## Mitotic arrest deficient 1 like 1 (MAD1L1) in Sus scrofa

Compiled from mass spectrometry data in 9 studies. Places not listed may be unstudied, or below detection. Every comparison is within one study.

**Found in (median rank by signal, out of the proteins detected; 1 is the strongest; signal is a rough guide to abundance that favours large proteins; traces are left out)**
- longissimus dorsi muscle; #860 of 5100 (1 study)
- granulosa cells; #1200 of 3100 (1 study)
- cecum; #1400 of 3500 (1 study)
- endometrium; #2200 of 5100 (1 study)
- pancreatic ductal organoids; #2900 of 8300 (1 study)
- peripheral blood mononuclear cells; #1900 of 2800 (1 study)
- duodenum; #2400 of 3500 (1 study)
- pancreas; #3500 of 6500 (2 studies, 3000 to 3900)
- lung; #4200 of 6100 (1 study)

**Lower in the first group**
- longissimus dorsi muscle of large-body Lijiang pigs; 6 months vs 0 months old, large-body Lijiang pigs: 1.8x (n=3)
- longissimus dorsi muscle of small-body Lijiang pigs; 6 months vs 0 months old, small-body Lijiang pigs: 1.6x (n=3)